== Ssrp (FACT complex subunit Ssrp1), Drosophila melanogaster [Q05344] ==

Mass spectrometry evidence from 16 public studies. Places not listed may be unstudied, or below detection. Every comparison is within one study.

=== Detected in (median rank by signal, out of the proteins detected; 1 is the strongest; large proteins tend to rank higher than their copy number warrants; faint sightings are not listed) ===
- preblastoderm embryo extract: rank 400 of 2500 (1 study)
- embryo: rank 530 of 1600 (1 study)
- S2R+ cells: rank 870 of 4200 (1 study)
- S2 cells: rank 740 of 1400 (1 study)
- S2 cells (Drosophila melanogaster with Cricket paralysis virus): rank 760 of 1400 (1 study)
- testis: rank 1700 of 5700 (1 study)
- prepupa: rank 2100 of 6900 (1 study)
- head: rank 2300 of 5300 (3 studies, 2100 to 2400)
- whole body: rank 2400 of 4900 (2 studies, 2100 to 2700)
- larva: rank 3000 of 5100 (2 studies, 2500 to 3500)

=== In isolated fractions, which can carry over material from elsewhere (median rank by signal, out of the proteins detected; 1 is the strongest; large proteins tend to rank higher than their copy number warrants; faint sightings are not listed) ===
- embryo, nucleus: rank 120 of 3600 (1 study)
- L2-4 cells, final pellet: rank 140 of 3300 (1 study)
- Kc167 cells, nucleus: rank 350 of 3600 (1 study)
- L2-4 cells, chromatin: rank 660 of 3400 (1 study)
- S2 cells, lipid droplets: rank 900 of 4100 (1 study)
- L2-4 cells, cytoplasm: rank 930 of 3300 (1 study)
- L2-4 cells, soluble nuclear extract: rank 1000 of 3800 (1 study)

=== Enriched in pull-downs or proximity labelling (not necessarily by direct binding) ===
- oligo-dT polyA+ RNA pull-downs from Drosophila S2 cells; formaldehyde crosslinked vs non-crosslinked: 7.3x (n=3)